# LOC100194640 (Isocitrate dehydrogenase) in Salmo salar

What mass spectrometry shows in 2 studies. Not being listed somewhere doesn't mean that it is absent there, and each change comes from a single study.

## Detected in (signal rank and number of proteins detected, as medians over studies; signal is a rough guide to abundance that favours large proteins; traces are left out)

- cerebellum [rank 53 of 9300 (1 study)]
- telencephalon [rank 56 of 9700 (1 study)]
- pituitary gland [rank 79 of 9400 (1 study)]
- optic tectum [rank 100 of 9400 (1 study)]
- medulla oblongata [rank 100 of 9100 (1 study)]
- foodcrust [rank 56 of 190 (1 study)]